== DHX36 – RNA helicase, Gallus gallus [A0A1D5PHB6] ==

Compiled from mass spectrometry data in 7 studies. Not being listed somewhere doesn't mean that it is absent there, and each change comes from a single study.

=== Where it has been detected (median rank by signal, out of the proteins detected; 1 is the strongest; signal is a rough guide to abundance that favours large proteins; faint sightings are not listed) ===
• midbrain; no. 1300 of 5800 (1 study)
• DT40 cells; no. 1600 of 5100 (2 studies, 920 to 2200)
• chondrogenic micromass culture; no. 1900 of 5900 (1 study)
• brain; no. 2100 of 6300 (1 study)
• bursa of Fabricius (Gallus gallus with Reticuloendotheliosis virus); no. 2100 of 5600 (1 study)
• liver; no. 3500 of 5300 (1 study)

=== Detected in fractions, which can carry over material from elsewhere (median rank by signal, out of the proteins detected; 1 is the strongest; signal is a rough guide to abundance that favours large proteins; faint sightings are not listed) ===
• DT40 cells, chromatin; no. 500 of 4200 (1 study)

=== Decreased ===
• day 15 vs day 1 of chondrogenic culture, in chondrogenic micromass cultures from chicken embryonic limb bud chondroprogenitor cells: 2.2× (n=3)
• day 6 vs day 1 of chondrogenic culture, in chondrogenic micromass cultures from chicken embryonic limb bud chondroprogenitor cells: 1.7× (n=3)